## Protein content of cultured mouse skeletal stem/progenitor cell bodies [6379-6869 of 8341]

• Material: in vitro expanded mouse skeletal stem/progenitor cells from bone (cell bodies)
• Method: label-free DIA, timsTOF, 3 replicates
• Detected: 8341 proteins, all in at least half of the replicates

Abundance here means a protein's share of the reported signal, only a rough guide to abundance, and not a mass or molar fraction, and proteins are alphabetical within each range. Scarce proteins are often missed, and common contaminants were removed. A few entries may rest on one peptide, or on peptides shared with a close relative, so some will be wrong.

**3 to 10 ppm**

| gene | protein |
| --- | --- |
| Abca9 | ATP-binding cassette sub-family A member 9 |
| Abcb4 | Phosphatidylcholine translocator ABCB4 |
| Actr8 | Actin-related protein 8 |
| Acyp2 | Acylphosphatase-2 |
| Adamts2 | A disintegrin and metalloproteinase with thrombospondin motifs 2 |
| Adat2 | tRNA-specific adenosine deaminase 2 |
| Agap1 | Arf-GAP with GTPase, ANK repeat and PH domain-containing protein 1 |
| Agmo | Alkylglycerol monooxygenase |
| Agrn | Agrin |
| Ak5 | Adenylate kinase isoenzyme 5 |
| Alg9 | Alpha-1,2-mannosyltransferase ALG9 |
| Ammecr1l | AMMECR1-like protein |
| Ankrd13d | Ankyrin repeat domain-containing protein 13D |
| Ano8 | Anoctamin-8 |
| Apbb1 | Amyloid beta precursor protein binding family B member 1 |
| Apobec1 | C->U-editing enzyme APOBEC-1 |
| Appbp2 | Amyloid protein-binding protein 2 |
| Arel1 | Apoptosis-resistant E3 ubiquitin protein ligase 1 |
| Arhgap23 | Rho GTPase-activating protein 23 |
| Arhgap24 | Rho GTPase-activating protein 24 |
| Arhgap26 | Rho GTPase-activating protein 26 |
| Arhgap28 | Rho GTPase-activating protein 28 |
| Asb3 | Ankyrin repeat and SOCS box protein 3 |
| Atrn | Attractin |
| Aurka | Aurora kinase A |
| Avpr1a | Vasopressin V1a receptor |
| B1ARW8 | Uncharacterized protein C1orf122 homolog |
| B3galt4 | Beta-1,3-galactosyltransferase 4 |
| B3gat3 | Galactosylgalactosylxylosylprotein 3-beta-glucuronosyltransferase 3 |
| B3GNT2 | N-acetyllactosaminide beta-1,3-N-acetylglucosaminyltransferase 2 |
| B3gnt3 | N-acetyllactosaminide beta-1,3-N-acetylglucosaminyltransferase 3 |
| B4galt5 | Beta-1,4-galactosyltransferase 5 |
| Bap1 | Ubiquitin carboxyl-terminal hydrolase BAP1 |
| Bcs1l | Mitochondrial chaperone BCS1 |
| Bet1l | BET1-like protein |
| Bicra | BRD4-interacting chromatin-remodeling complex-associated protein |
| Bmi1 | Polycomb complex protein BMI-1 |
| Bola3 | BolA-like protein 3 |
| Braf | Serine/threonine-protein kinase B-raf |
| Brd1 | Bromodomain-containing protein 1 |
| Brd7 | Bromodomain-containing protein 7 |
| Brd8 | Bromodomain-containing protein 8 |
| Brip1 | Fanconi anemia group J protein homolog |
| Calhm5 | Calcium homeostasis modulator protein 5 |
| Castor1 | Cytosolic arginine sensor for mTORC1 subunit 1 |
| Cbll1 | E3 ubiquitin-protein ligase Hakai |
| Ccbe1 | Collagen and calcium-binding EGF domain-containing protein 1 |
| Ccnd3 | G1/S-specific cyclin-D3 |
| Ccndbp1 | Cyclin-D1-binding protein 1 |
| Ccnt1 | Cyclin-T1 |
| Cd177 | CD177 antigen |
| Cd200r4/Cd200r5 | Cell surface glycoprotein CD200 receptor 4 |
| Cd276 | CD276 antigen |
| Cd37 | Leukocyte antigen CD37 |
| Cd5l | CD5 antigen-like |
| Cd99l2 | CD99 antigen-like protein 2 |
| Cdc42ep4 | Cdc42 effector protein 4 |
| Cdca2 | Cell division cycle-associated protein 2 |
| Cdh6 | Cadherin-6 |
| Cdyl | Chromodomain Y-like protein |
| Cep41 | Centrosomal protein of 41 kDa |
| Cfap410 | Cilia- and flagella-associated protein 410 |
| Cflar | CASP8 and FADD-like apoptosis regulator |
| Cgref1 | Cell growth regulator with EF hand domain protein 1 |
| Chaf1a | Chromatin assembly factor 1 subunit A |
| Chmp7 | Charged multivesicular body protein 7 |
| Chst12 | Carbohydrate sulfotransferase 12 |
| Cib1 | Calcium and integrin-binding protein 1 |
| Ckap2 | Cytoskeleton-associated protein 2 |
| Cks2 | Cyclin-dependent kinases regulatory subunit 2 |
| Clca3a1 | Calcium-activated chloride channel regulator 3A-1 |
| Clu | Clusterin |
| Cmc2 | COX assembly mitochondrial protein 2 homolog |
| Cmtm4 | CKLF-like MARVEL transmembrane domain-containing protein 4 |
| Cnst | Consortin |
| Commd2 | COMM domain-containing protein 2 |
| Cop1 | E3 ubiquitin-protein ligase COP1 |
| Coprs | Coordinator of PRMT5 and differentiation stimulator |
| Cox19 | Cytochrome c oxidase assembly protein COX19 |
| Crbn | Protein cereblon |
| Crebbp | Histone lysine acetyltransferase CREBBP |
| Crtc2 | CREB-regulated transcription coactivator 2 |
| Ctc1 | CST complex subunit CTC1 |
| Ctdspl2 | CTD small phosphatase-like protein 2 |
| Ctso | Cathepsin O |
| Cx3cl1 | Fractalkine |
| Cyb5d2 | Neuferricin |
| Cyld | Ubiquitin carboxyl-terminal hydrolase CYLD |
| Cyp2d26 | Cytochrome P450 2D26 |
| Cyp39a1 | 24-hydroxycholesterol 7-alpha-hydroxylase |
| Cyth2 | Cytohesin-2 |
| Daxx | Death domain-associated protein 6 |
| Dcaf11 | DDB1- and CUL4-associated factor 11 |
| Dcn | Decorin |
| Dcp2 | m7GpppN-mRNA hydrolase |
| Dctpp1 | dCTP pyrophosphatase 1 |
| Dcun1d2 | DCN1-like protein 2 |
| Ddhd1 | Phospholipase DDHD1 |
| Ddx28 | Probable ATP-dependent RNA helicase DDX28 |
| Ddx56 | Probable ATP-dependent RNA helicase DDX56 |
| Derpc | Decreased expression in renal and prostate cancer protein |
| Des | Desmin |
| Dhdds | Dehydrodolichyl diphosphate synthase complex subunit Dhdds |
| Dhx40 | Probable ATP-dependent RNA helicase DHX40 |
| Dis3l | DIS3-like exonuclease 1 |
| Dnaja4 | DnaJ homolog subfamily A member 4 |
| Dnajb5 | DnaJ homolog subfamily B member 5 |
| Dnajc14 | DnaJ homolog subfamily C member 14 |
| Dnajc17 | DnaJ homolog subfamily C member 17 |
| Dnase1l1 | Deoxyribonuclease-1-like 1 |
| Dse | Dermatan-sulfate epimerase |
| Dtnb | Dystrobrevin beta |
| Dtwd1 | tRNA-uridine aminocarboxypropyltransferase 1 |
| Dusp12 | Dual specificity protein phosphatase 12 |
| Dvl1 | Segment polarity protein dishevelled homolog DVL-1 |
| E2f4 | Transcription factor E2F4 |
| Eapp | E2F-associated phosphoprotein |
| Ears2 | Nondiscriminating glutamyl-tRNA synthetase EARS2, mitochondrial |
| Echdc2 | Enoyl-CoA hydratase domain-containing protein 2, mitochondrial |
| Eef2k | Eukaryotic elongation factor 2 kinase |
| Ell2 | RNA polymerase II elongation factor ELL2 |
| Elp6 | Elongator complex protein 6 |
| Entpd2 | Ectonucleoside triphosphate diphosphohydrolase 2 |
| Ess2 | Splicing factor ESS-2 homolog |
| Eva1a | Protein eva-1 homolog A |
| Ext1 | Exostosin-1 |
| Eya3 | Protein phosphatase EYA3 |
| F8a1 | 40-kDa huntingtin-associated protein |
| Fam118b | Protein FAM118B |
| Fam120b | Constitutive coactivator of peroxisome proliferator-activated receptor gamma |
| Fam120c | Constitutive coactivator of PPAR-gamma-like protein 2 |
| Fam20a | Pseudokinase FAM20A |
| Fam76a | Protein FAM76A |
| Fastkd2 | FAST kinase domain-containing protein 2, mitochondrial |
| Fbh1 | F-box DNA helicase 1 |
| Fbxo3 | F-box only protein 3 |
| Fbxo38 | F-box only protein 38 |
| Fem1b | Protein fem-1 homolog B |
| Fgd2 | FYVE, RhoGEF and PH domain-containing protein 2 |
| Fgd6 | FYVE, RhoGEF and PH domain-containing protein 6 |
| Fhip1b | FHF complex subunit HOOK-interacting protein 1B |
| Fnip1 | Folliculin-interacting protein 1 |
| Foxo3 | Forkhead box protein O3 |
| Fra10ac1 | Protein FRA10AC1 homolog |
| Fsaf1 | 40S small subunit processome assembly factor 1 |
| Fundc1 | FUN14 domain-containing protein 1 |
| Fxn | Frataxin, mitochondrial |
| Fxyd2 | Sodium/potassium-transporting ATPase subunit gamma |
| Fyn | Tyrosine-protein kinase Fyn |
| Galnt6 | Polypeptide N-acetylgalactosaminyltransferase 6 |
| Gas2 | Growth arrest-specific protein 2 |
| Gatb | Glutamyl-tRNA(Gln) amidotransferase subunit B, mitochondrial |
| Glrx2 | Glutaredoxin-2, mitochondrial |
| Gna14 | Guanine nucleotide-binding protein subunit alpha-14 |
| Gna15 | Guanine nucleotide-binding protein subunit alpha-15 |
| Golm2 | Protein GOLM2 |
| Gpc1 | Glypican-1 |
| Gpn3 | GPN-loop GTPase 3 |
| Gps2 | G protein pathway suppressor 2 |
| Gramd4 | GRAM domain-containing protein 4 |
| Grem1 | Gremlin-1 |
| Gstcd | Glutathione S-transferase C-terminal domain-containing protein |
| Gtf2h3 | General transcription factor IIH subunit 3 |
| Gtpbp6 | Putative GTP-binding protein 6 |
| Guk1 | Guanylate kinase |
| Gxylt1 | Glucoside xylosyltransferase 1 |
| Habp4 | Intracellular hyaluronan-binding protein 4 |
| Hacl1 | 2-hydroxyacyl-CoA lyase 1 |
| Hal | Histidine ammonia-lyase |
| Haus4 | HAUS augmin-like complex subunit 4 |
| Heatr6 | HEAT repeat-containing protein 6 |
| Herpud1 | Homocysteine-responsive endoplasmic reticulum-resident ubiquitin-like domain member 1 protein |
| Hkdc1 | Hexokinase HKDC1 |
| Hlcs | Biotin--protein ligase |
| Hmg20b | SWI/SNF-related matrix-associated actin-dependent regulator of chromatin subfamily E member 1-related |
| Hmgcr | 3-hydroxy-3-methylglutaryl-coenzyme A reductase |
| Hmgn3 | High mobility group nucleosome-binding domain-containing protein 3 |
| Hmmr | Hyaluronan mediated motility receptor |
| Homer1 | Homer protein homolog 1 |
| Hpgd | 15-hydroxyprostaglandin dehydrogenase [NAD(+)] |
| Hps3 | BLOC-2 complex member HPS3 |
| Hps5 | BLOC-2 complex member HPS5 |
| Hscb | Iron-sulfur cluster co-chaperone protein HscB |
| Hspa12b | Heat shock 70 kDa protein 12B |
| Hspa1a | Heat shock 70 kDa protein 1A |
| Hus1 | Checkpoint protein HUS1 |
| Iap | IgE-binding protein |
| Icoslg | ICOS ligand |
| Idnk | Probable gluconokinase |
| Ifi203 | Interferon-activable protein 203 |
| Ikzf1 | DNA-binding protein Ikaros |
| Il16 | Pro-interleukin-16 |
| Inpp4b | Type II inositol 3,4-bisphosphate 4-phosphatase |
| Ipo11 | Importin-11 |
| Irak2 | Interleukin-1 receptor-associated kinase-like 2 |
| Itgb1bp1 | Integrin beta-1-binding protein 1 |
| Josd2 | Josephin-2 |
| Kat7 | Histone acetyltransferase KAT7 |
| Kat8 | Histone acetyltransferase KAT8 |
| Kbtbd2 | Kelch repeat and BTB domain-containing protein 2 |
| Kctd5 | BTB/POZ domain-containing protein KCTD5 |
| Kdm4a | Lysine-specific demethylase 4A |
| Kiaa0513 | Uncharacterized protein KIAA0513 |
| Kif13a | Kinesin-like protein KIF13A |
| Kif3c | Kinesin-like protein KIF3C |
| Klhdc2 | Kelch domain-containing protein 2 |
| Kmt2d | Histone-lysine N-methyltransferase 2D |
| Lacc1 | Purine nucleoside phosphorylase LACC1 |
| Lama4 | Laminin subunit alpha-4 |
| Layn | Layilin |
| Ldb1 | LIM domain-binding protein 1 |
| Leprot | Leptin receptor gene-related protein |
| Lhfpl2 | LHFPL tetraspan subfamily member 2 protein |
| Limd1 | LIM domain-containing protein 1 |
| Lipt1 | Lipoyl amidotransferase LIPT1, mitochondrial |
| Lmbrd2 | G-protein coupled receptor-associated protein LMBRD2 |
| Lmtk2 | Serine/threonine-protein kinase LMTK2 |
| Lrp4 | Low-density lipoprotein receptor-related protein 4 |
| Lrp6 | Low-density lipoprotein receptor-related protein 6 |
| Lrrc15 | Leucine-rich repeat-containing protein 15 |
| Lst1 | Leukocyte-specific transcript 1 protein |
| Ltbp2 | Latent-transforming growth factor beta-binding protein 2 |
| Ltbp3 | Latent-transforming growth factor beta-binding protein 3 |
| Ly6c2 | Lymphocyte antigen 6C2 |
| Ly6i | Lymphocyte antigen 6I |
| Lzts2 | Leucine zipper putative tumor suppressor 2 |
| Mafg | Transcription factor MafG |
| Magi3 | Membrane-associated guanylate kinase, WW and PDZ domain-containing protein 3 |
| Map3k4 | Mitogen-activated protein kinase kinase kinase 4 |
| Mapkapk3 | MAP kinase-activated protein kinase 3 |
| Mark1 | Serine/threonine-protein kinase MARK1 |
| Mast4 | Microtubule-associated serine/threonine-protein kinase 4 |
| Mastl | Serine/threonine-protein kinase greatwall |
| Mb | Myoglobin |
| Mb21d2 | Nucleotidyltransferase MB21D2 |
| Mblac1 | Metallo-beta-lactamase domain-containing protein 1 |
| Mcoln2 | Mucolipin-2 |
| Meaf6 | Chromatin modification-related protein MEAF6 |
| Med29 | Mediator of RNA polymerase II transcription subunit 29 |
| Med9 | Mediator of RNA polymerase II transcription subunit 9 |
| Mef2d | Myocyte-specific enhancer factor 2D |
| Mefv | Pyrin |
| Megf8 | Multiple epidermal growth factor-like domains protein 8 |
| Mertk | Tyrosine-protein kinase Mer |
| Mettl1 | tRNA (guanine-N(7)-)-methyltransferase |
| Mettl13 | eEF1A lysine and N-terminal methyltransferase |
| Mettl15 | 12S rRNA N(4)-cytidine methyltransferase METTL15 |
| Mex3d | RNA-binding protein MEX3D |
| Mfsd12 | Major facilitator superfamily domain-containing protein 12 |
| Mindy1 | Ubiquitin carboxyl-terminal hydrolase MINDY-1 |
| Mitf | Microphthalmia-associated transcription factor |
| Mmaa | Methylmalonic aciduria type A homolog, mitochondrial |
| Mmp13 | Collagenase 3 |
| Morf4l2 | Mortality factor 4-like protein 2 |
| Mpp7 | MAGUK p55 subfamily member 7 |
| Mrpl10 | Large ribosomal subunit protein uL10m |
| Mrpl32 | Large ribosomal subunit protein bL32m |
| Mrpl53 | Large ribosomal subunit protein mL53 |
| Mrps35 | Small ribosomal subunit protein mS35 |
| Msi1 | RNA-binding protein Musashi homolog 1 |
| Mtmr14 | Phosphatidylinositol-3,5-bisphosphate 3-phosphatase MTMR14 |
| Mto1 | 5-taurinomethyluridine-[tRNA] synthase subunit MTO1, mitochondrial |
| Mul1 | Mitochondrial ubiquitin ligase activator of NFKB 1 |
| Mvb12b | Multivesicular body subunit 12B |
| Myd88 | Myeloid differentiation primary response protein MyD88 |
| Naf1 | H/ACA ribonucleoprotein complex non-core subunit NAF1 |
| Nanp | N-acylneuraminate-9-phosphatase |
| Naprt | Nicotinate phosphoribosyltransferase |
| Nccrp1 | F-box only protein 50 |
| Ncoa1 | Nuclear receptor coactivator 1 |
| Ncoa3 | Nuclear receptor coactivator 3 |
| Ndfip1 | NEDD4 family-interacting protein 1 |
| Ndst1 | Bifunctional heparan sulfate N-deacetylase/N-sulfotransferase 1 |
| Ndufaf6 | NADH dehydrogenase (ubiquinone) complex I, assembly factor 6 |
| Ndufaf7 | Protein arginine methyltransferase NDUFAF7, mitochondrial |
| Nedd9 | Enhancer of filamentation 1 |
| Nelfe | Negative elongation factor E |
| Nfatc3 | Nuclear factor of activated T-cells, cytoplasmic 3 |
| Nherf2 | Na(+)/H(+) exchange regulatory cofactor NHE-RF2 |
| Nhsl1 | NHS-like protein 1 |
| Nmnat1 | Nicotinamide/nicotinic acid mononucleotide adenylyltransferase 1 |
| Noa1 | Nitric oxide-associated protein 1 |
| Noct | Nocturnin |
| Nol6 | Nucleolar protein 6 |
| Notch1 | Neurogenic locus notch homolog protein 1 |
| Npr2 | Atrial natriuretic peptide receptor 2 |
| Nr2c2 | Nuclear receptor subfamily 2 group C member 2 |
| Nsd2 | Histone-lysine N-methyltransferase NSD2 |
| Nsd3 | Histone-lysine N-methyltransferase NSD3 |
| Nsmce2 | E3 SUMO-protein ligase NSE2 |
| Nusap1 | Nucleolar and spindle-associated protein 1 |
| Nvl | Nuclear valosin-containing protein-like |
| Odc1 | Ornithine decarboxylase |
| Ogfod1 | Prolyl 3-hydroxylase OGFOD1 |
| Olfml3 | Olfactomedin-like protein 3 |
| Orai1 | Calcium release-activated calcium channel protein 1 |
| Orc4 | Origin recognition complex subunit 4 |
| Orc5 | Origin recognition complex subunit 5 |
| Osbpl6 | Oxysterol-binding protein-related protein 6 |
| Otud7b | OTU domain-containing protein 7B |
| P0C913 | Overexpressed in colon carcinoma 1 protein homolog |
| P3h2 | Prolyl 3-hydroxylase 2 |
| Paip2 | Polyadenylate-binding protein-interacting protein 2 |
| Pard3 | Partitioning defective 3 homolog |
| Patl1 | Protein PAT1 homolog 1 |
| Paxip1 | PAX-interacting protein 1 |
| Pdcd2l | Programmed cell death protein 2-like |
| Pdgfra | Platelet-derived growth factor receptor alpha |
| Pex39 | Peroxisomal biogenesis factor 39 |
| Phax | Phosphorylated adapter RNA export protein |
| Phkg2 | Phosphorylase b kinase gamma catalytic chain, liver/testis isoform |
| Pias2 | E3 SUMO-protein ligase PIAS2 |
| Pid1 | PTB-containing, cubilin and LRP1-interacting protein |
| Pik3ca | Phosphatidylinositol 4,5-bisphosphate 3-kinase catalytic subunit alpha isoform |
| Pithd1 | PITH domain-containing protein 1 |
| Plekha8 | Pleckstrin homology domain-containing family A member 8 |
| Plk1 | Serine/threonine-protein kinase PLK1 |
| Pmf1 | Polyamine-modulated factor 1 |
| Pmm1 | Phosphomannomutase 1 |
| Pop4 | Ribonuclease P protein subunit p29 |
| Ppp1r11 | E3 ubiquitin-protein ligase PPP1R11 |
| Pptc7 | Protein phosphatase PTC7 homolog |
| Prc1 | Protein regulator of cytokinesis 1 |
| Prkab2 | 5'-AMP-activated protein kinase subunit beta-2 |
| Prkd3 | Serine/threonine-protein kinase D3 |
| Prr14 | Proline-rich protein 14 |
| Prune2 | Protein prune homolog 2 |
| Psmb10 | Proteasome subunit beta type-10 |
| Psrc1 | Proline/serine-rich coiled-coil protein 1 |
| Ptgir | Prostacyclin receptor |
| Ptprf | Receptor-type tyrosine-protein phosphatase F |
| Ptrh1 | Probable peptidyl-tRNA hydrolase |
| Pus7l | Pseudouridylate synthase PUS7L |
| Pxylp1 | 2-phosphoxylose phosphatase 1 |
| Q3U6N9 | UPF0488 protein C8orf33 homolog |
| Q8K207 | Uncharacterized protein C1orf21 homolog |
| Q9D7E4 | UPF0449 protein C19orf25 homolog |
| Rasal3 | RAS protein activator like-3 |
| Rbm15b | Putative RNA-binding protein 15B |
| Rbmx2 | RNA-binding motif protein, X-linked 2 |
| Rcor2 | REST corepressor 2 |
| Rdh12 | Retinol dehydrogenase 12 |
| Rere | Arginine-glutamic acid dipeptide repeats protein |
| Retsat | All-trans-retinol 13,14-reductase |
| Rfc5 | Replication factor C subunit 5 |
| Rgcc | Regulator of cell cycle RGCC |
| Rhod | Rho-related GTP-binding protein RhoD |
| Rhof | Rho-related GTP-binding protein RhoF |
| Rin1 | Ras and Rab interactor 1 |
| Rlig1 | RNA ligase 1 |
| Rlim | E3 ubiquitin-protein ligase RLIM |
| Rnf11 | RING finger protein 11 |
| Rnf128 | E3 ubiquitin-protein ligase RNF128 |
| Rnf26 | E3 ubiquitin-protein ligase RNF26 |
| Rogdi | Protein rogdi homolog |
| Rps6ka4 | Ribosomal protein S6 kinase alpha-4 |
| Rpusd2 | Pseudouridylate synthase RPUSD2 |
| Rpusd3 | Mitochondrial mRNA pseudouridine synthase Rpusd3 |
| Rpusd4 | Pseudouridylate synthase RPUSD4, mitochondrial |
| Rragb | Ras-related GTP-binding protein B |
| Rrp1 | Ribosomal RNA processing protein 1 homolog A |
| Rsbn1 | Lysine-specific demethylase 9 |
| Rspry1 | RING finger and SPRY domain-containing protein 1 |
| Rubcn | Run domain Beclin-1-interacting and cysteine-rich domain-containing protein |
| Ryk | Tyrosine-protein kinase RYK |
| Sac3d1 | SAC3 domain-containing protein 1 |
| Satb2 | DNA-binding protein SATB2 |
| Scara3 | Scavenger receptor class A member 3 |
| Sdad1 | Protein SDA1 homolog |
| Secisbp2 | Selenocysteine insertion sequence-binding protein 2 |
| Sfswap | Splicing factor, suppressor of white-apricot homolog |
| Sgsm3 | Small G protein signaling modulator 3 |
| Sgtb | Small glutamine-rich tetratricopeptide repeat-containing protein beta |
| Sh3bp2 | SH3 domain-binding protein 2 |
| Shcbp1 | SHC SH2 domain-binding protein 1 |
| Shq1 | Protein SHQ1 homolog |
| Sike1 | Suppressor of IKBKE 1 |
| Sirt1 | NAD-dependent protein deacetylase sirtuin-1 |
| Sirt7 | NAD-dependent protein deacetylase sirtuin-7 |
| Ska2 | SKA complex subunit 2 |
| Slc17a5 | Sialin |
| Slc20a1 | Sodium-dependent phosphate transporter 1 |
| Slc25a32 | Solute carrier family 25 member 32 |
| Slc25a51 | Mitochondrial nicotinamide adenine dinucleotide transporter SLC25A51 |
| Slc36a4 | Neutral amino acid uniporter 4 |
| Slc38a1 | Sodium-coupled neutral amino acid symporter 1 |
| Slc39a1 | Zinc transporter ZIP1 |
| Slc6a8 | Sodium- and chloride-dependent creatine transporter 1 |
| Slc7a6os | Probable RNA polymerase II nuclear localization protein SLC7A6OS |
| Slc8a1 | Sodium/calcium exchanger 1 |
| Slc8b1 | Mitochondrial sodium/calcium exchanger protein |
| Smad4 | Mothers against decapentaplegic homolog 4 |
| Smug1 | Single-strand selective monofunctional uracil DNA glycosylase |
| Snupn | Snurportin-1 |
| Snx19 | Sorting nexin-19 |
| Snx21 | Sorting nexin-21 |
| Sorbs3 | Vinexin |
| Sos2 | Son of sevenless homolog 2 |
| Spc24 | Kinetochore protein Spc24 |
| Spop | Speckle-type POZ protein |
| Srgap1 | SLIT-ROBO Rho GTPase-activating protein 1 |
| Ssh1 | Protein phosphatase Slingshot homolog 1 |
| St3gal3 | CMP-N-acetylneuraminate-beta-1,4-galactoside alpha-2,3-sialyltransferase |
| St7 | Suppressor of tumorigenicity 7 protein |
| Stat6 | Signal transducer and transcription activator 6 |
| Steap2 | Metalloreductase STEAP2 |
| Suco | SUN domain-containing ossification factor |
| Suox | Sulfite oxidase, mitochondrial |
| Supt7l | STAGA complex 65 subunit gamma |
| Syde1 | Rho GTPase-activating protein SYDE1 |
| Syn1 | Synapsin-1 |
| Sytl2 | Synaptotagmin-like protein 2 |
| Szt2 | KICSTOR complex protein SZT2 |
| Taf1 | Transcription initiation factor TFIID subunit 1 |
| Taf2 | Transcription initiation factor TFIID subunit 2 |
| Tbpl1 | TATA box-binding protein-like 1 |
| Tbx15 | T-box transcription factor TBX15 |
| Tdrkh | Tudor and KH domain-containing protein |
| Tead1 | Transcriptional enhancer factor TEF-1 |
| Tecpr1 | Tectonin beta-propeller repeat-containing protein 1 |
| Tent4b | Terminal nucleotidyltransferase 4B |
| Tfdp1 | Transcription factor Dp-1 |
| Tfeb | Transcription factor EB |
| Tgfbr3 | Transforming growth factor beta receptor type 3 |
| Tgfbrap1 | Transforming growth factor-beta receptor-associated protein 1 |
| Tifa | TRAF-interacting protein with FHA domain-containing protein A |
| Timeless | Protein timeless homolog |
| Timm21 | Mitochondrial import inner membrane translocase subunit Tim21 |
| Tinagl1 | Tubulointerstitial nephritis antigen-like |
| Tle4 | Transducin-like enhancer protein 4 |
| Tle5 | TLE family member 5 |
| Tlr1 | Toll-like receptor 1 |
| Tm2d3 | TM2 domain-containing protein 3 |
| Tmem177 | Transmembrane protein 177 |
| Tmem267 | Transmembrane protein 267 |
| Tmem45a | Transmembrane protein 45A |
| Tmub1 | Transmembrane and ubiquitin-like domain-containing protein 1 |
| Tnf | Tumor necrosis factor |
| Tppp3 | Tubulin polymerization-promoting protein family member 3 |
| Tpst2 | Protein-tyrosine sulfotransferase 2 |
| Trem2 | Triggering receptor expressed on myeloid cells 2 |
| Trim11 | E3 ubiquitin-protein ligase TRIM11 |
| Trim13 | E3 ubiquitin-protein ligase TRIM13 |
| Trim27 | Zinc finger protein RFP |
| Ttc33 | Tetratricopeptide repeat protein 33 |
| Ttf1 | Transcription termination factor 1 |
| Tubb4a | Tubulin beta-4A chain |
| Tubgcp4 | Gamma-tubulin complex component 4 |
| Tubgcp6 | Gamma-tubulin complex component 6 |
| Twsg1 | Twisted gastrulation protein homolog 1 |
| Txnl4b | Thioredoxin-like protein 4B |
| Tyw5 | tRNA wybutosine-synthesizing protein 5 |
| Ubac1 | Ubiquitin-associated domain-containing protein 1 |
| Ubtd1 | Ubiquitin domain-containing protein 1 |
| Unc119 | Protein unc-119 homolog A |
| Uqcc5 | Ubiquinol-cytochrome c reductase complex assembly factor 5 |
| Uqcr11 | Cytochrome b-c1 complex subunit 10 |
| Urb1 | Nucleolar pre-ribosomal-associated protein 1 |
| Uros | Uroporphyrinogen-III synthase |
| Usf2 | Upstream stimulatory factor 2 |
| Usp33 | Ubiquitin carboxyl-terminal hydrolase 33 |
| Utp11 | Probable U3 small nucleolar RNA-associated protein 11 |
| Utp23 | rRNA-processing protein UTP23 homolog |
| Utp4 | U3 small nucleolar RNA-associated protein 4 homolog |
| Vdr | Vitamin D3 receptor |
| Vezt | Vezatin |
| Vill | Villin-like protein |
| Vnn1 | Pantetheinase |
| Wac | WW domain-containing adapter protein with coiled-coil |
| Wdr73 | Integrator complex assembly factor WDR73 |
| Wdr89 | WD repeat-containing protein 89 |
| Wrap53 | Telomerase Cajal body protein 1 |
| Wrnip1 | ATPase WRNIP1 |
| Xpo6 | Exportin-6 |
| Xrcc1 | DNA repair protein XRCC1 |
| Yap1 | Transcriptional coactivator YAP1 |
| Yeats4 | YEATS domain-containing protein 4 |
| Yju2 | Splicing factor YJU2 |
| Zbtb11 | Zinc finger and BTB domain-containing protein 11 |
| Zcchc10 | Zinc finger CCHC domain-containing protein 10 |
| Zcchc2 | Zinc finger CCHC domain-containing protein 2 |
| Zdhhc14 | Palmitoyltransferase ZDHHC14 |
| Zfyve1 | Zinc finger FYVE domain-containing protein 1 |
| Znf143 | Zinc finger protein 143 |
| Znf385a | Zinc finger protein 385A |
| Znf609 | Zinc finger protein 609 |
| Znf638 | Zinc finger protein 638 |
| Znf654 | Zinc finger protein 654 |
| Znf800 | Zinc finger protein 800 |
| Znf830 | Zinc finger protein 830 |
| Znrf2 | E3 ubiquitin-protein ligase ZNRF2 |